**At5g14450 – GDSL esterase/lipase At5g14450, Arabidopsis thaliana**

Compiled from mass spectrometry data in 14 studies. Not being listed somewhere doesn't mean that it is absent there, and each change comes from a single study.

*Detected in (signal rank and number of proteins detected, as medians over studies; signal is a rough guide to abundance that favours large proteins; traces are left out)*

- seed; rank 900 of 4600 (2 studies, 770 to 1000)
- seedling; rank 1400 of 4900 (7 studies, 440 to 4000)
- whole plant; rank 3500 of 10000 (1 study)
- dry seed; rank 1900 of 2800 (1 study)

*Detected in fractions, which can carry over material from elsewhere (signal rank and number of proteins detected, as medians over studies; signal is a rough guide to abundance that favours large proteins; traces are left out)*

- seed, monosomes; rank 550 of 6300 (1 study)
- seed, polysomes; rank 910 of 5300 (1 study)

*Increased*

- seeds of Arabidopsis thaliana Col-0; 26 h vs 6 h after imbibition: 4.8× (n=3)
- seeds of Arabidopsis thaliana accession Col-0; imbibed (48 h) vs after-ripened seeds, monosomal fraction: 11× (n=3)
- seeds of Arabidopsis thaliana accession Col-0; imbibed (48 h) vs freshly harvested seeds, polysomal fraction: 40× (n=3)
- seeds of Arabidopsis thaliana accession Cvi-0; imbibed (48 h) vs after-ripened seeds, monosomal fraction: 3.9× (n=3)
- 8-day-old dark-grown seedlings of Arabidopsis thaliana; lon1-1 mutant vs wild type Col-0: 2.4× (n=3)
- Arabidopsis thaliana Col-0 plants; carbon starvation vs control with carbon: 1.9× (n=4)
- Arabidopsis thaliana plants; carbon starvation vs control with carbon, in atg5 knockout: 1.8× (n=4)
- Arabidopsis thaliana plants; carbon starvation vs control with carbon, in atg7 knockout: 1.7× (n=4)

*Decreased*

- seeds of Arabidopsis thaliana Col-0; 72 h vs 48 h after imbibition: 1.6× (n=3)
- seeds of Arabidopsis thaliana accession Cvi-0 vs seeds of Arabidopsis thaliana accession Col-0; Cvi-0 vs Col-0, imbibed seeds, polysomal fraction: 2.2× (n=3)
- whole seedlings of Arabidopsis thaliana Col-0 grown 3 days in the dark; 72 h white light vs 0 h (etiolated): 2.3× (n=3)
- whole seedlings of Arabidopsis thaliana Col-0 grown 3 days in the dark; 96 h white light vs 0 h (etiolated): 2.3× (n=3)

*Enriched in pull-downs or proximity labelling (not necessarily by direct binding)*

- anti-GFP pull-downs from nucleus-enriched extracts of 10-day-old Arabidopsis thaliana seedlings; ACINUS-VENUS-TurboID pull-down vs YFP-TurboID control pull-down: quantified only in ACINUS bait (n=3)